## Homo sapiens ZSCAN16 (Zinc finger and SCAN domain-containing protein 16)

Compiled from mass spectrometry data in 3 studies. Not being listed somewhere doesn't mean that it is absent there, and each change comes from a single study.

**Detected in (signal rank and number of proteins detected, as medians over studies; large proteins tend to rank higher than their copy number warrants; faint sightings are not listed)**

  BeWo b30 cells; #2800 of 4000 (1 study)

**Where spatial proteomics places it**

  nucleus; NCI-H727 cells

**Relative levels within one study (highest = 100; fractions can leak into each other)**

  MHH-CALL-3 cells 100, COG-LL-402h cells 99, HAL-01 cells 92, Kasumi-9 cells 91, down to Jurkat cells 21